# Sodium-independent sulfate anion transporter (Slc26a11), Mus musculus [Q80ZD3]

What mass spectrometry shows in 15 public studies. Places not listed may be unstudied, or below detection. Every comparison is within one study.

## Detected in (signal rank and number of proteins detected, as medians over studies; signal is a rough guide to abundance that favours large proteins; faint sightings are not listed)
  bone marrow-derived macrophages: rank 2900 of 5800 (2 studies, 2700 to 3100)
  kidney tubules: rank 3900 of 6600 (1 study)
  podocytes: rank 4900 of 7400 (1 study)
  visceral adipose tissue: rank 6000 of 8700 (1 study)
  lung: rank 6400 of 9700 (1 study)

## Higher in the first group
  splenic follicular B cells from mice, sorted and activated in culture with anti-IgM and IL-4 for 24 h; Myc knockout vs control: 5.2-fold (n=3)
  membrane fraction of bone marrow cells from INR leukemic mice co-cultured with bone marrow endothelial cells; Compound 27 Elovl1 inhibitor (7 days) vs vehicle: 1.6-fold (n=3)
  quiescent primary lung fibroblasts from mice, grown to confluence in culture; 450 mOsm/l medium vs 350 mOsm/l control, both at 37 °C: 1.4-fold (n=2)

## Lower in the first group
  cultured dorsal root ganglion explants of adult wild-type mice; oxaliplatin (50 uM, 48 h) vs vehicle: quantified only in Vehicle (n=4)
  immortalized adult-derived mouse microglial (IMG) cells; LPS (24 h) vs untreated, in wild type cells: 2.4-fold (n=3)
  immortalized adult-derived mouse microglial (IMG) cells; LPS (24 h) vs untreated, in Kdm5b knockout cells: 3.4-fold (n=3)
  preosteoclasts derived from mouse bone marrow cells cultured with M-CSF; RANKL vs no RANKL, both with M-CSF and arginine: 1.7-fold (n=4)
  right ventricle of mice; Pkp2 conditional knockout vs control: 3.1-fold (n=5)

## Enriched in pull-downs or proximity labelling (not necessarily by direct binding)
  anti-HA pull-downs from immortalized mouse embryonic fibroblasts; LysoTag lysosome IP vs mock IP, wild-type VPS35: 62-fold (n=6)
  anti-HA pull-downs from immortalized mouse embryonic fibroblasts; LysoTag lysosome IP vs mock IP, VPS35 D620N: 39-fold (n=6)
  anti-HA pull-downs from homozygous VPS35 D620N knock-in mouse embryonic fibroblasts; LysoTag lysosome IP vs mock IP: 15-fold (n=6)
  anti-HA lysosome immunoprecipitates from mouse Neuro-2a neuroblastoma cells; TMEM192-3xHA anti-HA LysoIP vs untagged background, cells without human APOE: 20000-fold (n=3)
  anti-HA lysosome immunoprecipitates from mouse Neuro-2a neuroblastoma cells; TMEM192-3xHA anti-HA LysoIP vs untagged background, cells expressing human APOE3: 2300-fold (n=3)
  anti-HA lysosome immunoprecipitates from mouse Neuro-2a neuroblastoma cells; TMEM192-3xHA anti-HA LysoIP vs untagged background, cells expressing human APOE4: 22000-fold (n=3)